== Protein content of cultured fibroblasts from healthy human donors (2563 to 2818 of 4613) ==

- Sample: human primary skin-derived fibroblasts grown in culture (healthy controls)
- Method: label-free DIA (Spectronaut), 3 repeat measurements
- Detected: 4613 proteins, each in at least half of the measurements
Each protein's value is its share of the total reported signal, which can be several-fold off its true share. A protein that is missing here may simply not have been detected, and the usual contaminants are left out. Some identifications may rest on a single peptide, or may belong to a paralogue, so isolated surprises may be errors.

TSNAX (Translin-associated protein X): 35 ppm; YME1L1 (ATP-dependent zinc metalloprotease YME1L1): 35 ppm; MRI1 (Methylthioribose-1-phosphate isomerase): 35 ppm; TDRD5 (Tudor domain-containing protein 5): 35 ppm; NEGR1 (Neuronal growth regulator 1): 34 ppm; FLRT2 (Leucine-rich repeat transmembrane protein FLRT2): 34 ppm; NPC1 (NPC intracellular cholesterol transporter 1): 34 ppm; DHX29 (ATP-dependent RNA helicase DHX29): 34 ppm; RAB4B (Ras-related protein Rab-4B): 34 ppm; XRCC1 (DNA repair protein XRCC1): 34 ppm; SMU1 (WD40 repeat-containing protein SMU1): 34 ppm; IGBP1 (Immunoglobulin-binding protein 1): 34 ppm; FADS2 (Acyl-CoA 6-desaturase): 34 ppm; GAS6 (Growth arrest-specific protein 6): 34 ppm; DNAJC19 (Mitochondrial import inner membrane translocase subunit TIM14): 34 ppm; SPG21 (Maspardin): 34 ppm; ZRANB2 (Zinc finger Ran-binding domain-containing protein 2): 34 ppm; CCS (Copper chaperone for superoxide dismutase): 34 ppm; ADPGK (ADP-dependent glucokinase): 34 ppm; MICOS13 (MICOS complex subunit MIC13): 34 ppm; MRPL11 (Large ribosomal subunit protein uL11m): 34 ppm; PEX14 (Peroxisomal membrane protein PEX14): 34 ppm; DIS3L2 (DIS3-like exonuclease 2): 34 ppm, detected in 2 of 3.
MRPL2 (Large ribosomal subunit protein uL2m): 34 ppm; SEPTIN8 (Septin-8): 34 ppm; EEFSEC (Selenocysteine-specific elongation factor): 34 ppm; TTYH3 (Protein tweety homolog 3): 34 ppm; DIAPH1 (Protein diaphanous homolog 1): 34 ppm; PIGT (GPI-anchor transamidase component PIGT): 34 ppm; MAPK14 (Mitogen-activated protein kinase 14): 34 ppm; CEBPD (CCAAT/enhancer-binding protein delta): 34 ppm, detected in 2 of 3; CTBP2 (C-terminal-binding protein 2): 34 ppm; COMMD7 (COMM domain-containing protein 7): 34 ppm; NFU1 (NFU1 iron-sulfur cluster scaffold homolog, mitochondrial): 34 ppm; PYGL (Glycogen phosphorylase, liver form): 34 ppm; GGCT (Gamma-glutamylcyclotransferase): 34 ppm; APOO (MICOS complex subunit MIC26): 34 ppm; SKIC8 (Superkiller complex protein 8): 34 ppm; TATDN1 (Deoxyribonuclease TATDN1): 33 ppm; UBE4B (Ubiquitin conjugation factor E4 B): 33 ppm; MTX2 (Metaxin-2): 33 ppm; ODR4 (Protein odr-4 homolog): 33 ppm; PSMG2 (Proteasome assembly chaperone 2): 33 ppm; RWDD4 (RWD domain-containing protein 4): 33 ppm; TRAPPC2L (Trafficking protein particle complex subunit 2-like protein): 33 ppm; POLR2C (DNA-directed RNA polymerase II subunit RPB3): 33 ppm.
ARAP1 (Arf-GAP with Rho-GAP domain, ANK repeat and PH domain-containing protein 1): 33 ppm; DNAJC13 (DnaJ homolog subfamily C member 13): 33 ppm; CARS2 (Probable cysteine--tRNA ligase, mitochondrial): 33 ppm; IRF9 (Interferon regulatory factor 9): 33 ppm; RBMS2 (RNA-binding motif, single-stranded-interacting protein 2): 33 ppm; CMAS (N-acylneuraminate cytidylyltransferase): 33 ppm; NDUFAF3 (NADH dehydrogenase [ubiquinone] 1 alpha subcomplex assembly factor 3): 33 ppm; SNX27 (Sorting nexin-27): 33 ppm; HTATSF1 (17S U2 SnRNP complex component HTATSF1): 33 ppm; NHERF2 (Na(+)/H(+) exchange regulatory cofactor NHE-RF2): 33 ppm; JCAD (Junctional cadherin 5-associated protein): 33 ppm; TBC1D9B (TBC1 domain family member 9B): 33 ppm; GCLC (Glutamate--cysteine ligase catalytic subunit): 33 ppm; AAK1 (AP2-associated protein kinase 1): 33 ppm; SOAT1 (Sterol O-acyltransferase 1): 33 ppm; MRPL1 (Large ribosomal subunit protein uL1m): 33 ppm; NUP155 (Nuclear pore complex protein Nup155): 33 ppm; RIN1 (Ras and Rab interactor 1): 33 ppm; BET1L (BET1-like protein): 33 ppm; RHOT1 (Mitochondrial Rho GTPase 1): 33 ppm; EXOC1 (Exocyst complex component 1): 33 ppm; WASHC4 (WASH complex subunit 4): 33 ppm; PRPF31 (U4/U6 small nuclear ribonucleoprotein Prp31): 33 ppm.
TNS3 (Tensin-3): 33 ppm; ATG7 (Ubiquitin-like modifier-activating enzyme ATG7): 33 ppm; OPTN (Optineurin): 33 ppm; DDX39A (ATP-dependent RNA helicase DDX39A): 33 ppm; LPAR1 (Lysophosphatidic acid receptor 1): 33 ppm; CUL1 (Cullin-1): 33 ppm; RNF126 (E3 ubiquitin-protein ligase RNF126): 33 ppm, detected in 2 of 3; CCDC22 (Coiled-coil domain-containing protein 22): 32 ppm; ABHD12 (Lysophosphatidylserine lipase ABHD12): 32 ppm; NUMB (Protein numb homolog): 32 ppm; GOLM1 (Golgi membrane protein 1): 32 ppm; TM9SF1 (Transmembrane 9 superfamily member 1): 32 ppm; RAD50 (DNA repair protein RAD50): 32 ppm; RAB12 (Ras-related protein Rab-12): 32 ppm; MRPL38 (Large ribosomal subunit protein mL38): 32 ppm; SEMA3C (Semaphorin-3C): 32 ppm; MCCC2 (Methylcrotonoyl-CoA carboxylase beta chain, mitochondrial): 32 ppm; COPS4 (COP9 signalosome complex subunit 4): 32 ppm; CLUH (Clustered mitochondria protein homolog): 32 ppm; COA3 (Cytochrome c oxidase assembly factor 3 homolog, mitochondrial): 32 ppm; SLC12A2 (Solute carrier family 12 member 2): 32 ppm; DNM1 (Dynamin-1): 32 ppm; MAGOH (Protein mago nashi homolog): 32 ppm.
SPTLC2 (Serine palmitoyltransferase 2): 32 ppm; WFS1 (Wolframin): 32 ppm; RFC2 (Replication factor C subunit 2): 32 ppm; PPIG (Peptidyl-prolyl cis-trans isomerase G): 32 ppm; STON1 (Stonin-1): 32 ppm, detected in 2 of 3; MSMO1 (Methylsterol monooxygenase 1): 32 ppm; TMEM192 (Transmembrane protein 192): 32 ppm; PCBD1 (Pterin-4-alpha-carbinolamine dehydratase): 32 ppm, detected in 2 of 3; FOXK1 (Forkhead box protein K1): 32 ppm; PALS2 (Protein PALS2): 32 ppm; CPSF3 (Cleavage and polyadenylation specificity factor subunit 3): 32 ppm; SEPTIN10 (Septin-10): 32 ppm; NT5DC2 (5'-nucleotidase domain-containing protein 2): 32 ppm; ABCF3 (ATP-binding cassette sub-family F member 3): 32 ppm; MRPS7 (Small ribosomal subunit protein uS7m): 32 ppm; PEX16 (Peroxisomal membrane protein PEX16): 32 ppm; MRPS34 (Small ribosomal subunit protein mS34): 32 ppm; NOB1 (RNA-binding protein NOB1): 32 ppm; CAV2 (Caveolin-2): 32 ppm; GADD45GIP1 (Large ribosomal subunit protein mL64): 32 ppm; DNMT1 (DNA (cytosine-5)-methyltransferase 1): 32 ppm; VPS53 (Vacuolar protein sorting-associated protein 53 homolog): 32 ppm; TRMT10C (tRNA methyltransferase 10 homolog C): 32 ppm.
PPIE (Peptidyl-prolyl cis-trans isomerase E): 32 ppm; LHPP (Phospholysine phosphohistidine inorganic pyrophosphate phosphatase): 31 ppm; PTGR3 (Prostaglandin reductase 3): 31 ppm; MLF2 (Myeloid leukemia factor 2): 31 ppm; PPP2R5E (Serine/threonine-protein phosphatase 2A 56 kDa regulatory subunit epsilon isoform): 31 ppm; PIGK (GPI-anchor transamidase): 31 ppm; C3 (Complement C3): 31 ppm; PDCD11 (Protein RRP5 homolog): 31 ppm; STARD3NL (STARD3 N-terminal-like protein): 31 ppm; OSBPL8 (Oxysterol-binding protein-related protein 8): 31 ppm; HMOX2 (Heme oxygenase 2): 31 ppm; DDX3Y (ATP-dependent RNA helicase DDX3Y): 31 ppm, detected in 2 of 3; BCAS2 (Pre-mRNA-splicing factor SPF27): 31 ppm; ISG15 (Ubiquitin-like protein ISG15): 31 ppm; OXA1L (Mitochondrial inner membrane protein OXA1L): 31 ppm; DNAJB4 (DnaJ homolog subfamily B member 4): 31 ppm; HDAC1 (Histone deacetylase 1): 31 ppm; TBC1D5 (TBC1 domain family member 5): 31 ppm; YTHDF2 (YTH domain-containing family protein 2): 31 ppm; ANKRD28 (Serine/threonine-protein phosphatase 6 regulatory ankyrin repeat subunit A): 31 ppm; Q6ZSR9 (Uncharacterized protein FLJ45252): 31 ppm; ANKLE2 (Ankyrin repeat and LEM domain-containing protein 2): 31 ppm; LACTB (Serine beta-lactamase-like protein LACTB, mitochondrial): 31 ppm.
ILVBL (2-hydroxyacyl-CoA lyase 2): 31 ppm; GMDS (GDP-mannose 4,6 dehydratase): 31 ppm; PLAUR (Urokinase plasminogen activator surface receptor): 31 ppm; RIPK1 (Receptor-interacting serine/threonine-protein kinase 1): 31 ppm; NBN (Nibrin): 31 ppm; CEP131 (Centrosomal protein of 131 kDa): 31 ppm; SLAIN2 (SLAIN motif-containing protein 2): 31 ppm; MAP1LC3A (Microtubule-associated protein 1 light chain 3 alpha): 31 ppm; AXL (Tyrosine-protein kinase receptor UFO): 31 ppm; ELN (Elastin): 31 ppm; RAB35 (Ras-related protein Rab-35): 31 ppm; UBE3A (Ubiquitin-protein ligase E3A): 31 ppm; SH3GLB2 (Endophilin-B2): 31 ppm; ALDH1B1 (Aldehyde dehydrogenase X, mitochondrial): 31 ppm; LTBP2 (Latent-transforming growth factor beta-binding protein 2): 31 ppm; QNG1 (Queuosine 5'-phosphate N-glycosylase/hydrolase): 31 ppm; POLR2A (DNA-directed RNA polymerase II subunit RPB1): 31 ppm; APOOL (MICOS complex subunit MIC27): 31 ppm; MTAP (S-methyl-5'-thioadenosine phosphorylase): 31 ppm; PPIH (Peptidyl-prolyl cis-trans isomerase H): 31 ppm; TIPRL (TIP41-like protein): 31 ppm; GOLGA5 (Golgin subfamily A member 5): 31 ppm; ADAM9 (Disintegrin and metalloproteinase domain-containing protein 9): 31 ppm.
HINT2 (Adenosine 5'-monophosphoramidase HINT2): 31 ppm; TOMM6 (Mitochondrial import receptor subunit TOM6 homolog): 31 ppm; PEAK1 (Inactive tyrosine-protein kinase PEAK1): 31 ppm; MYO6 (Unconventional myosin-VI): 31 ppm; GRWD1 (Glutamate-rich WD repeat-containing protein 1): 31 ppm; RAPH1 (Ras-associated and pleckstrin homology domains-containing protein 1): 30 ppm; PITHD1 (PITH domain-containing protein 1): 30 ppm; ZFYVE19 (Abscission/NoCut checkpoint regulator): 30 ppm; AQR (RNA helicase aquarius): 30 ppm; HECTD1 (E3 ubiquitin-protein ligase HECTD1): 30 ppm; DDX56 (Probable ATP-dependent RNA helicase DDX56): 30 ppm; APPL1 (DCC-interacting protein 13-alpha): 30 ppm; NUP35 (Nucleoporin NUP35): 30 ppm; FAM50A (Protein FAM50A): 30 ppm; TBC1D20 (TBC1 domain family member 20): 30 ppm; NMD3 (60S ribosomal export protein NMD3): 30 ppm; MAP7D1 (MAP7 domain-containing protein 1): 30 ppm; ELMO2 (Engulfment and cell motility protein 2): 30 ppm; CDC42EP1 (Cdc42 effector protein 1): 30 ppm; SLC35F6 (Solute carrier family 35 member F6): 30 ppm; SYNPO2 (Synaptopodin-2): 30 ppm; NT5C (5'(3')-deoxyribonucleotidase, cytosolic type): 30 ppm; SCRIB (Protein scribble homolog): 30 ppm.
TMEM65 (Transmembrane protein 65): 30 ppm; LUZP1 (Leucine zipper protein 1): 30 ppm; POLD2 (DNA polymerase delta subunit 2): 30 ppm; RHOT2 (Mitochondrial Rho GTPase 2): 30 ppm; CD2AP (CD2-associated protein): 30 ppm; AK5 (Adenylate kinase isoenzyme 5): 30 ppm; HSPA14 (Heat shock 70 kDa protein 14): 30 ppm; EML2 (Echinoderm microtubule-associated protein-like 2): 30 ppm; KGD4 (Alpha-ketoglutarate dehydrogenase component 4): 30 ppm; MRPS18B (Small ribosomal subunit protein mS40): 30 ppm; DFFA (DNA fragmentation factor subunit alpha): 30 ppm; LEMD3 (Inner nuclear membrane protein Man1): 30 ppm; STX5 (Syntaxin-5): 30 ppm; GAK (Cyclin-G-associated kinase): 30 ppm; PFKL (ATP-dependent 6-phosphofructokinase, liver type): 30 ppm; RAB9A (Ras-related protein Rab-9A): 30 ppm; SDAD1 (Protein SDA1 homolog): 30 ppm; DHFR (Dihydrofolate reductase): 30 ppm, detected in 2 of 3; TTC9C (Tetratricopeptide repeat protein 9C): 30 ppm; NAA25 (N-alpha-acetyltransferase 25, NatB auxiliary subunit): 30 ppm; SGPL1 (Sphingosine-1-phosphate lyase 1): 30 ppm; YTHDF3 (YTH domain-containing family protein 3): 30 ppm; UBE2H (Ubiquitin-conjugating enzyme E2 H): 30 ppm.
PTGR1 (Prostaglandin reductase 1): 30 ppm; LDAH (Lipid droplet-associated hydrolase): 30 ppm; ADAR (Double-stranded RNA-specific adenosine deaminase): 30 ppm; MRPL16 (Large ribosomal subunit protein uL16m): 30 ppm; DIS3 (Exosome complex exonuclease RRP44): 30 ppm; NUP214 (Nuclear pore complex protein Nup214): 30 ppm; POLR1C (DNA-directed RNA polymerases I and III subunit RPAC1): 29 ppm; G3BP2 (Ras GTPase-activating protein-binding protein 2): 29 ppm; PIGS (GPI-anchor transamidase component PIGS): 29 ppm; AARSD1 (Alanyl-tRNA editing protein Aarsd1): 29 ppm; ALDH6A1 (Methylmalonate-semialdehyde/malonate-semialdehyde dehydrogenase [acylating], mitochondrial): 29 ppm; ELAC2 (Zinc phosphodiesterase ELAC protein 2): 29 ppm; TYMS (Thymidylate synthase): 29 ppm, detected in 2 of 3; DCAF8 (DDB1- and CUL4-associated factor 8): 29 ppm; EML4 (Echinoderm microtubule-associated protein-like 4): 29 ppm; STAT3 (Signal transducer and activator of transcription 3): 29 ppm; CALHM5 (Calcium homeostasis modulator protein 5): 29 ppm; SHC1 (SHC-transforming protein 1): 29 ppm; METTL9 (Protein-L-histidine N-pros-methyltransferase): 29 ppm; MRPL3 (Large ribosomal subunit protein uL3m): 29 ppm; RIOX1 (Ribosomal oxygenase 1): 29 ppm; OGA (Protein O-GlcNAcase): 29 ppm; KIAA2013 (Uncharacterized protein KIAA2013): 29 ppm, detected in 2 of 3.
GIT1 (ARF GTPase-activating protein GIT1): 29 ppm; GRN (Progranulin): 29 ppm; DNAJC9 (DnaJ homolog subfamily C member 9): 29 ppm; SLC27A1 (Long-chain fatty acid transport protein 1): 29 ppm; PPP3CB (Serine/threonine-protein phosphatase 2B catalytic subunit beta isoform): 29 ppm; TCF25 (Ribosome quality control complex subunit TCF25): 29 ppm; GLYR1 (Cytokine-like nuclear factor N-PAC): 29 ppm; FAM114A2 (Protein FAM114A2): 29 ppm; UBQLN1 (Ubiquilin-1): 29 ppm; EXOC3 (Exocyst complex component 3): 29 ppm; CIAPIN1 (Anamorsin): 29 ppm; SNX18 (Sorting nexin-18): 29 ppm; SLC39A14 (Metal cation symporter ZIP14): 29 ppm; CLU (Clusterin): 29 ppm; PTRH2 (Peptidyl-tRNA hydrolase 2, mitochondrial): 29 ppm; MAP3K20 (Mitogen-activated protein kinase kinase kinase 20): 29 ppm; SYAP1 (Synapse-associated protein 1): 29 ppm; RETSAT (All-trans-retinol 13,14-reductase): 29 ppm; GTPBP1 (GTP-binding protein 1): 29 ppm; ACADS (Short-chain specific acyl-CoA dehydrogenase, mitochondrial): 29 ppm; PKD2 (Polycystin-2): 29 ppm; GTF2F1 (General transcription factor IIF subunit 1): 29 ppm; CPSF2 (Cleavage and polyadenylation specificity factor subunit 2): 29 ppm.
M6PR (Cation-dependent mannose-6-phosphate receptor): 29 ppm; EHD3 (EH domain-containing protein 3): 29 ppm; FTO (Alpha-ketoglutarate-dependent dioxygenase FTO): 29 ppm.